Lipid composition of untreated IFNAR-deficient mouse bone marrow-derived macrophages (rows 1–279 of 558)

Macrophages were grown from the bone marrow of C57BL/6J mice lacking the type I interferon receptor IFNAR, which makes them unresponsive to interferon-alpha and -beta, and were left unstimulated apart from a medium change. Their lipids were measured by direct-infusion shotgun lipidomics covering phospholipids, sphingolipids, free fatty acids and neutral lipids.

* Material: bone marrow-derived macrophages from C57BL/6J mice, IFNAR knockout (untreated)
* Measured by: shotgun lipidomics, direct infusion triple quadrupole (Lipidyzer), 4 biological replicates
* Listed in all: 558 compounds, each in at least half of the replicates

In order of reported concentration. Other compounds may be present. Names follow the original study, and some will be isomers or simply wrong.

* SM 18:1;O2/16:0
* PC 16:0/18:1
* PE P-16:0/20:4
* SM 18:1;O2/24:1
* SM 18:1;O2/24:0
* PC 18:1/18:1
* PE P-16:0/18:1
* PE P-18:1/20:4
* SM 18:1;O2/22:0
* FA 16:0
* PC 18:0/18:1
* PC 16:0/16:1
* PE P-18:0/20:4
* PE 18:0/18:1
* PE 18:0/20:4
* PE P-16:0/22:6
* PE P-16:0/20:3
* PC 16:0/16:0
* PE 18:1/18:1
* FA 18:0
* PC 18:1/16:1
* PE P-18:1/16:0
* FA 18:1
* PC 16:0/20:4
* PE P-18:1/18:1
* PE P-16:0/22:4
* PE P-18:1/22:6
* PE P-18:0/18:1
* PE 18:0/20:3
* SM 18:1;O2/18:0
* PE 16:0/18:1
* PE 18:0/22:6
* PE 18:1/20:4
* PC 18:1/20:4
* PE P-18:1/20:3
* PC 16:0/18:2
* PC 18:0/20:4
* PE P-18:0/20:3
* PE P-18:0/22:6
* PC 18:1/18:2
* PE P-16:0/20:1
* PC 16:0/20:3
* SM 18:1;O2/22:1
* PC 16:0/18:0
* PE P-16:0/20:2
* FA 15:0
* HexCer with a 24:0 acyl chain
* PC 18:0/16:1
* PC 18:1/20:3
* PC 16:0/14:0
* PE 18:1/22:6
* PE P-16:0/18:2
* FA 14:0
* PC 18:0/18:2
* PE 16:0/20:4
* SM 18:1;O2/20:0
* PE P-16:0/16:1
* PC 14:0/18:1
* PE 18:1/20:3
* FA 17:0
* PC 16:0/22:5
* PC 18:0/20:3
* PE 18:1/16:1
* CE 18:1
* PE O-16:0/20:4
* PE P-18:0/22:4
* HexCer with a 22:0 acyl chain
* Cer 18:1;O2/24:1
* FA 16:1
* PE 16:0/22:6
* PE P-18:1/22:4
* PE 18:0/18:2
* PC 16:0/22:6
* PE P-18:0/16:0
* LPC 16:0
* FA 20:4
* Cer 18:1;O2/24:0
* PE 18:0/22:4
* PE P-18:1/16:1
* PE O-18:0/20:4
* PE P-18:0/16:1
* HexCer with a 24:1 acyl chain
* PC 18:1/22:6
* PE P-16:0/20:5
* PC 16:0/22:4
* PC 16:0/20:2
* PE P-16:0/16:0
* PE 18:1/18:2
* PE O-16:0/18:1
* LPE 18:0
* PE 18:0/18:0
* PE P-18:0/18:2
* LPC 18:1
* PE P-16:0/22:1
* Cer 18:1;O2/16:0
* PE O-18:0/18:1
* PC 18:1/22:5
* HexCer 18:1;O2/16:0
* SM 18:1;O2/14:0
* PC 18:1/20:2
* PE P-18:1/20:1
* PE 16:0/20:3
* PE O-16:0/22:6
* PE P-18:0/20:1
* FA 12:0
* PC 16:0/20:1
* PC 18:0/22:5
* PE P-18:1/18:2
* DG 16:0_18:1
* PE 16:0/16:1
* PE 18:0/20:2
* PE P-18:1/20:2
* FA 20:3
* PC 14:0/16:1
* PC 18:0/14:0
* PC 18:0/22:6
* LPC 18:0
* PC 15:0/18:1
* PC 18:2/16:1
* FA 22:5
* PE P-18:0/20:2
* PE O-16:0/20:3
* CE 16:0
* FA 22:6
* FA 18:2
* PE 18:1/22:4
* PE 18:1/20:2
* PE P-16:0/22:2
* PC 18:1/22:4
* PE O-16:0/22:4
* TG 18:1_34:1
* PC 18:1/20:1
* Cer 18:1;O2/22:0
* PE P-18:1/20:5
* FA 22:0
* PE 18:0/16:1
* LPE 18:1
* PE P-16:0/18:0
* PE O-18:0/22:6
* FA 20:1
* DG 18:1_18:1
* PC 18:0/18:0
* PE P-18:0/20:5
* SM 18:1;O2/26:1
* PC 17:0/18:1
* PE O-18:0/20:3
* FA 24:1
* PC 18:0/22:4
* PE 17:0/18:1
* TG 18:1_36:1
* PC 18:0/20:2
* PE 16:0/22:4
* PE 16:0/18:2
* PE 18:1/20:1
* PC 14:0/20:4
* TG 18:1_36:2
* TG 16:0_34:1
* PE 18:0/20:1
* FA 24:0
* PE 18:0/20:5
* FA 20:2
* PE 18:2/20:4
* TG 18:0_34:1
* PC 18:2/20:4
* TG 18:1_34:0
* FA 20:0
* FA 22:4
* PE 18:2/16:1
* TG 16:0_36:1
* DG 16:0_18:0
* PE O-18:0/22:4
* PE O-16:0/20:1
* DG 18:0_18:1
* CE 20:3
* CE 18:0
* FA 14:1
* CE 20:4
* PC 15:0/16:1
* FA 22:1
* PC 16:0/20:5
* PE P-18:1/22:1
* TG 16:0_36:2
* PE 18:0/16:0
* PE O-18:0/16:0
* PE P-16:0/18:3
* PE P-18:1/18:0
* TG 16:0_34:0
* TG 18:0_36:1
* TG 18:0_36:2
* TG 18:1_32:0
* PE P-18:0/22:1
* CE 20:1
* PC 18:1/20:5
* PC 20:0/18:1
* DG 16:0_16:0
* CE 18:2
* SM 18:1;O2/26:0
* PE 16:0/20:2
* TG 18:0_34:0
* PE 18:1/14:1
* PE P-18:0/18:0
* CE 16:1
* SM 18:1;O2/20:1
* PE 16:0/20:1
* PC 18:2/20:3
* PE 17:0/20:4
* PC 14:0/18:2
* PC 18:0/20:1
* PC 14:0/20:3
* LPE 16:0
* PE O-16:0/20:2
* PE P-16:1/18:1
* PC 17:0/16:1
* HexCer 18:1;O2/20:0
* SM 18:1;O2/18:1
* PE 14:0/18:1
* PE P-18:2/20:4
* PE P-18:0/22:2
* PE 16:0/16:0
* TG 18:0_32:0
* PE P-18:1/22:2
* LPC 16:1
* CE 20:2
* PE O-18:0/16:1
* PE 18:2/22:6
* TG 16:0_32:0
* Cer 18:0;O2/24:1
* FA 20:5
* CE 22:5
* DG 16:0_16:1
* PC 18:0/20:0
* PE 15:0/18:1
* PC 18:2/18:2
* PE 18:1/20:5
* HexCer 18:1;O2/18:0
* PC 12:0/18:1
* DG 18:1_20:3
* DG 18:1_20:4
* PE O-16:0/18:2
* CE 22:4
* TG 18:1_36:0
* PE O-18:0/20:1
* PC 18:1/18:3
* CE 22:6
* PC 14:0/14:0
* CE 24:1
* PE O-18:0/18:2
* DG 16:1_18:1
* PE 18:0/17:0
* PE O-16:0/16:0
* CE 14:0
* PE O-16:0/16:1
* PE O-16:0/22:1
* Cer 18:0;O2/24:0
* PE O-16:0/20:5
* Cer 18:0;O2/16:0
* PE P-18:1/18:3
* PC 16:0/18:3
* Hex2Cer 24:0
* PE P-18:0/18:3
* FA 22:2
* PC 18:2/20:1
* PE 18:0/15:0
* TG 18:1_32:1
* HexCer with a 22:1 acyl chain
* TG 16:0_35:1
* TG 18:1_38:2
* PE P-14:0/18:1
* TG 16:0_35:2
* TG 18:1_34:2
* PC 16:0/12:0
* PE 17:0/20:3
* TG 18:1_33:1
* PE O-18:0/20:2
* TG 16:0_36:0
* Hex2Cer 16:0
* FA 18:3
* PC 20:0/16:1
* PC 18:0/12:0

Sphingomyelin with a 16:0 acyl chain leads the ranking, followed by palmitoyl-oleoyl phosphatidylcholine and the plasmalogen PE P-16:0/20:4, a typical macrophage membrane profile. Triacylglycerols are mostly near the bottom of the ranking, so they make up a small share of the lipids in resting cells. Free fatty acids may partly reflect hydrolysis during handling.